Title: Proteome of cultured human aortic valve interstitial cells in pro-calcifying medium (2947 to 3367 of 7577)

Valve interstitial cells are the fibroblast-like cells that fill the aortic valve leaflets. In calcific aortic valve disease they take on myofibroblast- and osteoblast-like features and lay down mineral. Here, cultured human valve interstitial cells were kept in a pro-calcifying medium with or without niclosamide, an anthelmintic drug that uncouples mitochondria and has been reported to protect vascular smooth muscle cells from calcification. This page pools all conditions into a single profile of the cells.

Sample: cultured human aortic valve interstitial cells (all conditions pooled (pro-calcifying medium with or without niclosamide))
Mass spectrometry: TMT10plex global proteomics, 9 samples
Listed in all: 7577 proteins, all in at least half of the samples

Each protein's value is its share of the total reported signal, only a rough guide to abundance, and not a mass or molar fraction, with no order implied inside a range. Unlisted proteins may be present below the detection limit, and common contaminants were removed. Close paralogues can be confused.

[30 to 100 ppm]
gene name	description
ABHD17B	Alpha/beta hydrolase domain-containing protein 17B
ABLIM3	Actin-binding LIM protein 3
ACBD5	Acyl-CoA-binding domain-containing protein 5
AGPAT1	1-acyl-sn-glycerol-3-phosphate acyltransferase alpha
ALG9	Alpha-1,2-mannosyltransferase ALG9
ANK2	Ankyrin-2
ANP32E	Acidic leucine-rich nuclear phosphoprotein 32 family member E
APBA1	Amyloid-beta A4 precursor protein-binding family A member 1
APPL2	DCC-interacting protein 13-beta
ARHGEF40	Rho guanine nucleotide exchange factor 40
ARIH1	E3 ubiquitin-protein ligase ARIH1
ARL1	ADP-ribosylation factor-like protein 1
ATXN10	Ataxin-10
B4GALT7	Beta-1,4-galactosyltransferase 7
BCKDHB	2-oxoisovalerate dehydrogenase subunit beta, mitochondrial
BIN1	Myc box-dependent-interacting protein 1
BTN3A3/BTN3A2	Butyrophilin subfamily 3 member A3
C1GALT1	Glycoprotein-N-acetylgalactosamine 3-beta-galactosyltransferase 1
C1orf198	Uncharacterized protein C1orf198
CCDC9	Coiled-coil domain-containing protein 9
CCNYL1	Cyclin-Y-like protein 1
CDK7	Cyclin-dependent kinase 7
CELF2	CUGBP Elav-like family member 2
CEP290	Centrosomal protein of 290 kDa
CMPK2	UMP-CMP kinase 2, mitochondrial
COA7	Cytochrome c oxidase assembly factor 7
COG4	Conserved oligomeric Golgi complex subunit 4
COLEC12	Collectin-12
COPS8	COP9 signalosome complex subunit 8
CREBBP	CREB-binding protein
DCAF8	DDB1- and CUL4-associated factor 8
DDR1	Epithelial discoidin domain-containing receptor 1
DMAP1	DNA methyltransferase 1-associated protein 1
DNAJB2	DnaJ homolog subfamily B member 2
DNAJC2	DnaJ homolog subfamily C member 2
DNMBP	Dynamin-binding protein
DPP9	Dipeptidyl peptidase 9
DUSP3	Dual specificity protein phosphatase 3
EFL1	Elongation factor-like GTPase 1
EHD4	EH domain-containing protein 4
EIF2B3	Translation initiation factor eIF2B subunit gamma
EPN1	Epsin-1
EPS8	Epidermal growth factor receptor kinase substrate 8
EXOSC6	Exosome complex component MTR3
FARP2	FERM, ARHGEF and pleckstrin domain-containing protein 2
FBXO3	F-box only protein 3
FN3KRP	Ketosamine-3-kinase
FXN	Frataxin, mitochondrial
GALNT10	Polypeptide N-acetylgalactosaminyltransferase 10
GDAP1	Ganglioside-induced differentiation-associated protein 1
GDAP2	Ganglioside-induced differentiation-associated protein 2
GGT7	Glutathione hydrolase 7
GHDC	GH3 domain-containing protein
GOSR1	Golgi SNAP receptor complex member 1
HDGFL3	Hepatoma-derived growth factor-related protein 3
HOMER3	Homer protein homolog 3
IDI1	Isopentenyl-diphosphate Delta-isomerase 1
INPPL1	Phosphatidylinositol 3,4,5-trisphosphate 5-phosphatase 2
IQSEC1	IQ motif and SEC7 domain-containing protein 1
JAM3	Junctional adhesion molecule C
KGD4	Alpha-ketoglutarate dehydrogenase component 4
KIFBP	KIF-binding protein
LAMTOR1	Ragulator complex protein LAMTOR1
LDLR	Low-density lipoprotein receptor
LIPA	Lysosomal acid lipase/cholesteryl ester hydrolase
LLPH	Protein LLP homolog
LMAN2L	VIP36-like protein
LRP10	Low-density lipoprotein receptor-related protein 10
LRRC8A	Volume-regulated anion channel subunit LRRC8A
LYPLAL1	Lysophospholipase-like protein 1
MAGED1	Melanoma-associated antigen D1
MAP2K3	Dual specificity mitogen-activated protein kinase kinase 3
MCM6	DNA replication licensing factor MCM6
MMAB	Corrinoid adenosyltransferase MMAB
MPDZ	Multiple PDZ domain protein
MPHOSPH10	U3 small nucleolar ribonucleoprotein protein MPP10
MPZL1	Myelin protein zero-like protein 1
MRPL20	Large ribosomal subunit protein bL20m
MRPL57	Large ribosomal subunit protein mL63
MRPS33	Small ribosomal subunit protein mS33
MRTO4	mRNA turnover protein 4 homolog
MT-ND5	NADH-ubiquinone oxidoreductase chain 5
MTX1	Metaxin-1
NDUFAF1	Complex I intermediate-associated protein 30, mitochondrial
NECAP2	Adaptin ear-binding coat-associated protein 2
NEMP1	Nuclear envelope integral membrane protein 1
NFIC	Nuclear factor 1 C-type
NOC4L	Nucleolar complex protein 4 homolog
NOL9	Polynucleotide 5'-hydroxyl-kinase NOL9
P3H4	Endoplasmic reticulum protein SC65
PELP1	Proline-, glutamic acid- and leucine-rich protein 1
PFAS	Phosphoribosylformylglycinamidine synthase
PGAP6	Post-GPI attachment to proteins factor 6
PIP4K2A	Phosphatidylinositol 5-phosphate 4-kinase type-2 alpha
PKN2	Serine/threonine-protein kinase N2
PLA2G4C	Cytosolic phospholipase A2 gamma
PLCD3	1-phosphatidylinositol 4,5-bisphosphate phosphodiesterase delta-3
PLPP3	Phospholipid phosphatase 3
POLDIP3	Polymerase delta-interacting protein 3
POLR1B	DNA-directed RNA polymerase I subunit RPA2
PPP1R2/PPP1R2B	Protein phosphatase inhibitor 2
PRUNE2	Protein prune homolog 2
PSME3	Proteasome activator complex subunit 3
QNG1	Queuosine 5'-phosphate N-glycosylase/hydrolase
RAB2B	Ras-related protein Rab-2B
RABEP2	Rab GTPase-binding effector protein 2
RBMS2	RNA-binding motif, single-stranded-interacting protein 2
RCC2	Protein RCC2
RECQL5	ATP-dependent DNA helicase Q5
RHOT2	Mitochondrial Rho GTPase 2
RIC8A	Chaperone Ric-8A
RPRD1B	Regulation of nuclear pre-mRNA domain-containing protein 1B
RPS26/RPS26P11	Small ribosomal subunit protein eS26
S100A16	Protein S100-A16
SARAF	Store-operated calcium entry-associated regulatory factor
SCAF11	Protein SCAF11
SCO2	Protein SCO2 homolog, mitochondrial
SERINC1	Serine incorporator 1
SERINC3	Serine incorporator 3
SLC12A6	Solute carrier family 12 member 6
SLC25A25	Mitochondrial adenyl nucleotide antiporter SLC25A25
SORT1	Sortilin
SPG21	Maspardin
SRR	Serine racemase
SRSF10	Serine/arginine-rich splicing factor 10
STRN4	Striatin-4
SYNC	Syncoilin
TAOK2	Serine/threonine-protein kinase TAO2
TMEM19	Transmembrane protein 19
TMEM63A	Mechanosensitive cation channel TMEM63A
TOM1	Target of Myb1 membrane trafficking protein
TRA2A	Transformer-2 protein homolog alpha
TRIM4	E3 ubiquitin-protein ligase TRIM4
TTC17	Tetratricopeptide repeat protein 17
UBE2D3/UBE2D2	Ubiquitin-conjugating enzyme E2 D3
UBE2V1	Ubiquitin-conjugating enzyme E2 variant 1
VPS26A	Vacuolar protein sorting-associated protein 26A
VPS33B	Vacuolar protein sorting-associated protein 33B
WBP11	WW domain-binding protein 11
WDR11	WD repeat-containing protein 11
WDR48	WD repeat-containing protein 48
WDR54	WD repeat-containing protein 54
WDR82	WD repeat-containing protein 82
ZNFX1	NFX1-type zinc finger-containing protein 1

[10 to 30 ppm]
symbol	description
ABCA2	ATP-binding cassette sub-family A member 2
ABCA3	Phospholipid-transporting ATPase ABCA3
ABCC3	ATP-binding cassette sub-family C member 3
ACAP2	Arf-GAP with coiled-coil, ANK repeat and PH domain-containing protein 2
ADAM10	Disintegrin and metalloproteinase domain-containing protein 10
ADAM15	Disintegrin and metalloproteinase domain-containing protein 15
ADGB	Androglobin
ADNP	Activity-dependent neuroprotector homeobox protein
ADPRS	ADP-ribosylhydrolase ARH3
ADSS2	Adenylosuccinate synthetase isozyme 2
AGFG1	Arf-GAP domain and FG repeat-containing protein 1
ALG12	Dol-P-Man:Man(7)GlcNAc(2)-PP-Dol alpha-1,6-mannosyltransferase
AMDHD2	N-acetylglucosamine-6-phosphate deacetylase
AMFR	E3 ubiquitin-protein ligase AMFR
ANAPC7	Anaphase-promoting complex subunit 7
AP5Z1	AP-5 complex subunit zeta-1
APOO	MICOS complex subunit MIC26
ARFIP1	Arfaptin-1
ARHGAP35	Rho GTPase-activating protein 35
ARHGEF18	Rho guanine nucleotide exchange factor 18
ARMC8	Armadillo repeat-containing protein 8
ASAP1	Arf-GAP with SH3 domain, ANK repeat and PH domain-containing protein 1
ASH2L	Set1/Ash2 histone methyltransferase complex subunit ASH2
ATAD3B	ATPase family AAA domain-containing protein 3B
ATG16L1	Autophagy-related protein 16-1
ATG3	Ubiquitin-like-conjugating enzyme ATG3
ATG9A	Autophagy-related protein 9A
ATM	Serine-protein kinase ATM
ATP11B	Phospholipid-transporting ATPase IF
ATP5PF	ATP synthase peripheral stalk subunit F6, mitochondrial
ATP7A	Copper-transporting ATPase 1
ATP9B	Probable phospholipid-transporting ATPase IIB
B4GALT1	Beta-1,4-galactosyltransferase 1
BICD2	Protein bicaudal D homolog 2
BIRC6	Dual E2 ubiquitin-conjugating enzyme/E3 ubiquitin-protein ligase BIRC6
BLOC1S1	Biogenesis of lysosome-related organelles complex 1 subunit 1
BOLA3	BolA-like protein 3
BPGM	Bisphosphoglycerate mutase
BPHL	Serine hydrolase BPHL
C18orf32	UPF0729 protein C18orf32
CARHSP1	Calcium-regulated heat-stable protein 1
CARM1	Histone-arginine methyltransferase CARM1
CBX5	Chromobox protein homolog 5
CCDC9B	Coiled-coil domain-containing protein 9B
CCNH	Cyclin-H
CD109	CD109 antigen
CD14	Monocyte differentiation antigen CD14
CERS2	Ceramide synthase 2
CERT1	Ceramide transfer protein
CFDP1	Craniofacial development protein 1
CLN5	Bis(monoacylglycero)phosphate synthase CLN5
CMBL	Carboxymethylenebutenolidase homolog
COG1	Conserved oligomeric Golgi complex subunit 1
COQ3	Ubiquinone biosynthesis O-methyltransferase, mitochondrial
COQ8B	Atypical kinase COQ8B, mitochondrial
COX7C	Cytochrome c oxidase subunit 7C, mitochondrial
CPSF2	Cleavage and polyadenylation specificity factor subunit 2
CPSF3	Cleavage and polyadenylation specificity factor subunit 3
CPT1C	Palmitoyl thioesterase CPT1C
CSNK1G3	Casein kinase I isoform gamma-3
CST3	Cystatin-C
CTSK	Cathepsin K
CTSO	Cathepsin O
DAD1	Dolichyl-diphosphooligosaccharide--protein glycosyltransferase subunit DAD1
DAGLB	Diacylglycerol lipase-beta
DCTN5	Dynactin subunit 5
DDX41	Probable ATP-dependent RNA helicase DDX41
DDX47	Probable ATP-dependent RNA helicase DDX47
DDX52	Probable ATP-dependent RNA helicase DDX52
DDX56	Probable ATP-dependent RNA helicase DDX56
DHRSX	Polyprenol dehydrogenase
DHX16	Pre-mRNA-splicing factor ATP-dependent RNA helicase DHX16
DHX36	ATP-dependent DNA/RNA helicase DHX36
DIPK1A	Divergent protein kinase domain 1A
DMD	Dystrophin
DNMT1	DNA (cytosine-5)-methyltransferase 1
DNPH1	5-hydroxymethyl-dUMP N-hydrolase
DOCK6	Dedicator of cytokinesis protein 6
EARS2	Nondiscriminating glutamyl-tRNA synthetase EARS2, mitochondrial
EEF1E1	Eukaryotic translation elongation factor 1 epsilon-1
ELAC2	Zinc phosphodiesterase ELAC protein 2
EMC8	ER membrane protein complex subunit 8
EML3	Echinoderm microtubule-associated protein-like 3
ENO2	Gamma-enolase
EPG5	Ectopic P granules protein 5 homolog
ERCC6	DNA excision repair protein ERCC-6
EXOSC1	Exosome complex component CSL4
FABP3	Fatty acid-binding protein, heart
FAM8A1	Protein FAM8A1
FAM98B	Protein FAM98B
FASTKD5	FAST kinase domain-containing protein 5, mitochondrial
FBLL1	RNA 2'-O-methyltransferase FBLL1
FBLN1	Fibulin-1
FHOD1	FH1/FH2 domain-containing protein 1
FIP1L1	Pre-mRNA 3'-end-processing factor FIP1
FNTA	Protein farnesyltransferase/geranylgeranyltransferase type-1 subunit alpha
FRRS1	Ferric-chelate reductase 1
FRYL	Protein furry homolog-like
FTO	Alpha-ketoglutarate-dependent dioxygenase FTO
FYTTD1	UAP56-interacting factor
GALK1	Galactokinase
GAPVD1	GTPase-activating protein and VPS9 domain-containing protein 1
GDF15	Growth/differentiation factor 15
GDI1	Rab GDP dissociation inhibitor alpha
GMPPA	Mannose-1-phosphate guanylyltransferase regulatory subunit alpha
GNA12	Guanine nucleotide-binding protein subunit alpha-12
GNAI3	Guanine nucleotide-binding protein G(i) subunit alpha-3
GPD1L	Glycerol-3-phosphate dehydrogenase 1-like protein
GSK3B	Glycogen synthase kinase-3 beta
GSTZ1	Maleylacetoacetate isomerase
GTF2F1	General transcription factor IIF subunit 1
GTF2H1	General transcription factor IIH subunit 1
GTF2H4	General transcription factor IIH subunit 4
H2AX	Histone H2AX
HERC1	Probable E3 ubiquitin-protein ligase HERC1
HS1BP3	HCLS1-binding protein 3
HSDL1	Inactive hydroxysteroid dehydrogenase-like protein 1
IGSF8	Immunoglobulin superfamily member 8
IKBKG	NF-kappa-B essential modulator
IRGQ	Immunity-related GTPase family Q protein
ISYNA1	Inositol-3-phosphate synthase 1
ITCH	E3 ubiquitin-protein ligase Itchy homolog
KIAA1191	Putative monooxygenase p33MONOX
KIAA2013	Uncharacterized protein KIAA2013
KIF3A	Kinesin-like protein KIF3A
KRIT1	Krev interaction trapped protein 1
LAMA2	Laminin subunit alpha-2
LAMA4	Laminin subunit alpha-4
LAMTOR3	Ragulator complex protein LAMTOR3
LANCL1	Glutathione S-transferase LANCL1
LMBRD2	G-protein coupled receptor-associated protein LMBRD2
LONP2	Lon protease homolog 2, peroxisomal
LOX	Protein-lysine 6-oxidase
LRSAM1	E3 ubiquitin-protein ligase LRSAM1
LSG1	Large subunit GTPase 1 homolog
LSM6	U6 snRNA-associated Sm-like protein LSm6
LTBP3	Latent-transforming growth factor beta-binding protein 3
LYPLA2	Acyl-protein thioesterase 2
MACO1	Macoilin
MANBA	Beta-mannosidase
MAP1LC3A	Microtubule-associated protein 1 light chain 3 alpha
MID1	E3 ubiquitin-protein ligase Midline-1
MON1B	Vacuolar fusion protein MON1 homolog B
MRM3	rRNA methyltransferase 3, mitochondrial
MRPL14	Large ribosomal subunit protein uL14m
MRPL21	Large ribosomal subunit protein bL21m
MRPL9	Large ribosomal subunit protein bL9m
MRPS10	Small ribosomal subunit protein uS10m
MRPS17	Small ribosomal subunit protein uS17m
MSH6	DNA mismatch repair protein Msh6
MTCL1	Microtubule cross-linking factor 1
MTIF3	Translation initiation factor IF-3, mitochondrial
MTR	Methionine synthase
NAALADL2	Inactive N-acetylated-alpha-linked acidic dipeptidase-like protein 2
NAE1	NEDD8-activating enzyme E1 regulatory subunit
NARS2	Asparaginyl-tRNA synthetase
NAXD	ATP-dependent (S)-NAD(P)H-hydrate dehydratase
NCBP1	Nuclear cap-binding protein subunit 1
NCOA7	Nuclear receptor coactivator 7
NDE1	Nuclear distribution protein nudE homolog 1
NDUFA5	NADH dehydrogenase [ubiquinone] 1 alpha subcomplex subunit 5
NDUFB11	NADH dehydrogenase [ubiquinone] 1 beta subcomplex subunit 11, mitochondrial
NDUFB3	NADH dehydrogenase [ubiquinone] 1 beta subcomplex subunit 3
NDUFB8	NADH dehydrogenase [ubiquinone] 1 beta subcomplex subunit 8, mitochondrial
NFXL1	NF-X1-type zinc finger protein NFXL1
NIP7	60S ribosome subunit biogenesis protein NIP7 homolog
NIT1	Deaminated glutathione amidase
NME3	Nucleoside diphosphate kinase 3
NOA1	Nitric oxide-associated protein 1
NOB1	RNA-binding protein NOB1
NOL4	Nucleolar protein 4
NOL7	U3 small nucleolar RNA-associated protein NOL7
NOL8	Nucleolar protein 8
NPR2	Atrial natriuretic peptide receptor 2
OAS1	2'-5'-oligoadenylate synthase 1
OMA1	Metalloendopeptidase OMA1, mitochondrial
PAF1	RNA polymerase II-associated factor 1 homolog
PBDC1	Protein PBDC1
PCDHA7/PCDHA9	Protocadherin alpha-7
PDLIM2	PDZ and LIM domain protein 2
PHF6	PHD finger protein 6
PHPT1	14 kDa phosphohistidine phosphatase
PIP4P2	Type 2 phosphatidylinositol 4,5-bisphosphate 4-phosphatase
PKN1	Serine/threonine-protein kinase N1
PODN	Podocan
POLR2C	DNA-directed RNA polymerase II subunit RPB3
POLR2G	DNA-directed RNA polymerase II subunit RPB7
POLR2L	DNA-directed RNA polymerases I, II, and III subunit RPABC5
PPP1R21	Protein phosphatase 1 regulatory subunit 21
PRORP	Mitochondrial ribonuclease P catalytic subunit
PRPF38B	Pre-mRNA-splicing factor 38B
PSMB10	Proteasome subunit beta type-10
PTP4A2	Protein tyrosine phosphatase type IVA 2
PTX3	Pentraxin-related protein PTX3
PWP2	Periodic tryptophan protein 2 homolog
QSOX1	Sulfhydryl oxidase 1
R3HCC1	R3H and coiled-coil domain-containing protein 1
RAB11FIP1	Rab11 family-interacting protein 1
RAB23	Ras-related protein Rab-23
RAB5A	Ras-related protein Rab-5A
RABGEF1	Rab5 GDP/GTP exchange factor
RABGGTA	Geranylgeranyl transferase type-2 subunit alpha
RAD21	Double-strand-break repair protein rad21 homolog
RALGAPA1	Ral GTPase-activating protein subunit alpha-1
RBM12	RNA-binding protein 12
RBM17	Splicing factor 45
RBM6	RNA-binding protein 6
RELCH	RAB11-binding protein RELCH
RFC2	Replication factor C subunit 2
RIPK1	Receptor-interacting serine/threonine-protein kinase 1
RMND1	Required for meiotic nuclear division protein 1 homolog
RRP8	Ribosomal RNA-processing protein 8
RSF1	Remodeling and spacing factor 1
RTF1	RNA polymerase-associated protein RTF1 homolog
RTN4IP1	NAD(P)H oxidoreductase RTN4IP1, mitochondrial
SCFD2	Sec1 family domain-containing protein 2
SELENOS	Selenoprotein S
SENP3	Sentrin-specific protease 3
SETD7	Histone-lysine N-methyltransferase SETD7
SH3BP4	SH3 domain-binding protein 4
SLC12A2	Solute carrier family 12 member 2
SLC52A2	Solute carrier family 52, riboflavin transporter, member 2
SLC9A7	Sodium/hydrogen exchanger 7
SMARCE1	SWI/SNF-related matrix-associated actin-dependent regulator of chromatin subfamily E member 1
SMS	Spermine synthase
SPAST	Spastin
SPNS1	Protein spinster homolog 1
SPRYD7	SPRY domain-containing protein 7
SRBD1	S1 RNA-binding domain-containing protein 1
SRSF5	Serine/arginine-rich splicing factor 5
STK11IP	Serine/threonine-protein kinase 11-interacting protein
STK3	Serine/threonine-protein kinase 3
STK38	Serine/threonine-protein kinase 38
STK39	STE20/SPS1-related proline-alanine-rich protein kinase
STS	Steryl-sulfatase
TASOR	Protein TASOR
TBC1D13	TBC1 domain family member 13
TBC1D5	TBC1 domain family member 5
THOC1	THO complex subunit 1
TIMM23	Mitochondrial import inner membrane translocase subunit Tim23
TIMMDC1	Complex I assembly factor TIMMDC1, mitochondrial
TMEM175	Endosomal/lysosomal proton channel TMEM175
TMEM179B	Transmembrane protein 179B
TMEM63B	Mechanosensitive cation channel TMEM63B
TMEM87A	Transmembrane protein 87A
TMX4	Thioredoxin-related transmembrane protein 4
TPBG	Trophoblast glycoprotein
TRIM21	E3 ubiquitin-protein ligase TRIM21
TRMT1L	tRNA (guanine(27)-N(2))-dimethyltransferase
TRMU	Mitochondrial tRNA-specific 2-thiouridylase 1
TRRAP	Transformation/transcription domain-associated protein
TSC1	Hamartin
TSPAN4	Tetraspanin-4
TSPAN6	Tetraspanin-6
TSR1	Pre-rRNA-processing protein TSR1 homolog
TUBG1/TUBG2	Tubulin gamma-1 chain
U2AF1	Splicing factor U2AF 35 kDa subunit
UBE2G2	Ubiquitin-conjugating enzyme E2 G2
UBE2H	Ubiquitin-conjugating enzyme E2 H
UBE2K	Ubiquitin-conjugating enzyme E2 K
UBE3C	Ubiquitin-protein ligase E3C
UBQLN2	Ubiquilin-2
UBXN1	UBX domain-containing protein 1
UFM1	Ubiquitin-fold modifier 1
UPF2	Regulator of nonsense transcripts 2
USP39	Ubiquitin carboxyl-terminal hydrolase 39
UTP18	U3 small nucleolar RNA-associated protein 18 homolog
VAMP5	Vesicle-associated membrane protein 5
VPS41	Vacuolar protein sorting-associated protein 41 homolog
WDR36	WD repeat-containing protein 36
XPNPEP3	Xaa-Pro aminopeptidase 3
XRCC4	DNA repair protein XRCC4
YAP1	Transcriptional coactivator YAP1
YIPF3	Protein YIPF3
ZC3H13	Zinc finger CCCH domain-containing protein 13
ZC3H4	Zinc finger CCCH domain-containing protein 4
ZNF326	DBIRD complex subunit ZNF326